Title: rbbA – Ribosome-associated ATPase in Escherichia coli

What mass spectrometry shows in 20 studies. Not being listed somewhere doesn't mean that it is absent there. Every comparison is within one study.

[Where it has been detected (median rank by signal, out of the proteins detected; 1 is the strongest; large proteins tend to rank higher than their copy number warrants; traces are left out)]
cultured cells	no. 1400 of 2300 (14 studies, middle half 1200 to 1500)
cultured cells (Escherichia coli with Escherichia virus T7)	no. 1700 of 2700 (1 study)

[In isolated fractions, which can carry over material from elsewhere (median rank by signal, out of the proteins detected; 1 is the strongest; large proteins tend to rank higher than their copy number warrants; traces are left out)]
cultured cells, protein aggregates	no. 200 of 2400 (1 study)
cultured cells, membrane vesicles, gradient fraction 4	no. 360 of 2000 (1 study)
cultured cells, membrane vesicles, gradient fraction 3	no. 330 of 1600 (1 study)
cultured cells, membrane vesicles, gradient fraction 5	no. 410 of 2000 (1 study)
cultured cells, membrane vesicles, gradient fraction 6	no. 480 of 2000 (1 study)
cultured cells, membranes	no. 540 of 2000 (1 study)
cultured cells, membrane vesicles, gradient fraction 7	no. 570 of 2000 (1 study)

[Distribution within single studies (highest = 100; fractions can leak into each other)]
fractions of cultured cells: membrane vesicles, gradient fraction 4 100, membrane vesicles, gradient fraction 3 94, membrane vesicles, gradient fraction 5 83, membrane vesicles, gradient fraction 2 66, down to membrane vesicles 38
fractions of cultured cells: Tris/Triton X-100-soluble fraction 100, Tris/SDS-soluble fraction 43

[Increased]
periplasmic hGH production (PhoA signal peptide) vs empty vector — Escherichia coli W3110 Δrha cells carrying a rhamnose-inducible expression vector, grown in LB — quantified only in PhoA-hGH (n=3)

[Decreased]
editing-deficient IleRS vs wild-type IleRS, both with clpB deletion and norvaline added — Escherichia coli K-12 cells — 2.8x (n=4)
valine added vs no addition, editing-deficient IleRS with clpB deletion — Escherichia coli K-12 cells — 1.6x (n=4)
norvaline added vs no addition, editing-deficient IleRS with clpB deletion — Escherichia coli K-12 cells — 2.5x (n=4)
valine added vs no addition, editing-deficient IleRS — Escherichia coli K-12 cells — 1.7x (n=4)
norvaline added vs no addition, editing-deficient IleRS — Escherichia coli K-12 cells — 2.2x (n=4)
nitroxoline-resistant mutant M1 vs wild type — Escherichia coli ATCC 25922 grown to early stationary phase in Mueller-Hinton broth — 2.5x (n=4)
nitroxoline-resistant mutant M7 vs wild type — Escherichia coli ATCC 25922 grown to early stationary phase in Mueller-Hinton broth — 3.2x (n=4)
nitroxoline-resistant mutant M10 vs wild type — Escherichia coli ATCC 25922 grown to early stationary phase in Mueller-Hinton broth — 3.2x (n=4)
lon E240K suppressor vs rnpA49 parent, both at 30 C — Escherichia coli K-12 MG1655 cultures — 1.5x (n=2)
corramycin (0.125x MIC) vs DMSO — Escherichia coli ATCC 25922 cells grown in LB to early stationary phase — 2.3x (n=4)
Resc4 expression vs natural metC expression — soluble fraction of E. coli delta metC cells grown in minimal medium to stationary phase — 2.1x (n=3)

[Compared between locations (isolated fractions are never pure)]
Tris/Triton X-100-soluble fraction vs Tris-soluble fraction — Escherichia coli K-12 MG1655 cells grown in LB to early stationary phase — quantified only in Triton-soluble (n=3)
Tris/SDS-soluble fraction vs Tris-soluble fraction — Escherichia coli K-12 MG1655 cells grown in LB to early stationary phase — quantified only in SDS-soluble (n=3)